**Pcnx1 – Pecanex-like protein 1, Mus musculus**

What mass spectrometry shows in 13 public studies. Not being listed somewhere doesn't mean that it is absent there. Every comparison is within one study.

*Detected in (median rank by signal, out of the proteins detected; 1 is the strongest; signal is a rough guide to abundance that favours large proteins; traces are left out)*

3T3-L1 adipocytes  no. 320 of 3000 (1 study)
cortex  no. 1100 of 6700 (1 study)
cortical GFP-negative cells  no. 1600 of 4700 (1 study)
hippocampus  no. 4100 of 6800 (4 studies, 1100 to 5400)
hippocampal neurons  no. 5200 of 8000 (1 study)
liver  no. 6000 of 11000 (1 study)
cerebral cortex  no. 5500 of 8600 (1 study)
brain  no. 6600 of 9700 (2 studies, 6500 to 6700)

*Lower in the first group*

primary cortical neurons cultured from E16.5 C57BL/6 mouse embryos; NMDA-induced chemical LTD vs untreated: 1.4× (n=4)

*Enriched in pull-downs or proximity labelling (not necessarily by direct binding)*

streptavidin pull-downs of biotinylated proteins from mouse cortical neurons; PSD95 turboID vs no turboID: quantified only in PSD95 turboID (n=2)

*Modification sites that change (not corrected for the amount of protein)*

Y583 phosphotyrosine (Q9QYC1): mouse NMuMG mammary epithelial cells stably expressing the indicated construct; Fgfr2 lacking exon 18 vs full-length Fgfr2: 2.2× higher (n=3)